## Pseudomonas putida potF-2 (Putrescine ABC transporter, periplasmic putrescine-binding protein) [Q88CJ9]

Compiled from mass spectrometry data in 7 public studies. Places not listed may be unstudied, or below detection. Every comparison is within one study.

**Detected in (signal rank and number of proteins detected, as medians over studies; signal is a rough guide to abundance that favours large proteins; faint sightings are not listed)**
- cultured cells — #170 of 1800 (7 studies, 100 to 310)

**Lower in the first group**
- Pseudomonas putida KT2440 wild-type strain cultures; glucose with acetate vs glucose alone: 2.6× (n=3)
- Pseudomonas putida KT2440 engineered strain 2595; 48 h vs 8 h in deepwell plates: 5.6× (n=3)
- genome-reduced Pseudomonas putida KT2440 SEM1.4 cells grown on acetate minimal medium; acetate-evolved clone vs parental strain, both grown in 100 mM acetate: 4.9× (n=4)
- genome-reduced Pseudomonas putida KT2440 SEM1.4 cells grown on acetate minimal medium; gacA E197K and fabB L77P double mutant vs parental strain, both grown in 100 mM acetate: 2.2× (n=4)